== ALDH1A1 – Aldehyde dehydrogenase 1A1 in Gallus gallus ==

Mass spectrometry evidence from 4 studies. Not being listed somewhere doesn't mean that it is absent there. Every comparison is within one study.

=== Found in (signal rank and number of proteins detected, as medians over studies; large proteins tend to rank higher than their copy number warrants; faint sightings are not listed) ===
liver; no. 340 of 3300 (2 studies, 150 to 530)
breast muscle; no. 550 of 1300 (1 study)
egg tooth; no. 600 of 1400 (1 study)
upper beak epithelium; no. 950 of 1500 (1 study)